Chlamydomonas reinhardtii CHLRE_12g512000v5, Golgi apparatus protein 1

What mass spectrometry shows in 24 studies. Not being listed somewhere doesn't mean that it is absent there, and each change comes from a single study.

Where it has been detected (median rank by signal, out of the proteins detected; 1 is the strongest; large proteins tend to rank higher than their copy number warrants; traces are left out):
* cultured cells: no. 560 of 2600 (19 studies, middle half 360 to 760)

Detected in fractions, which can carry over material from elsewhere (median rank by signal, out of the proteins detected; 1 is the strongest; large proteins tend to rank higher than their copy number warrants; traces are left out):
* cultured cells, extracellular vesicles: no. 46 of 1400 (1 study)
* thylakoids, BN-PAGE gel region: no. 73 of 820 (1 study)
* cultured cells, thylakoids: no. 130 of 2200 (1 study)
* cultured cells, membranes: no. 170 of 1800 (1 study)
* culture medium: no. 130 of 450 (1 study)
* cultured cells, thylakoid membranes: no. 240 of 1300 (1 study)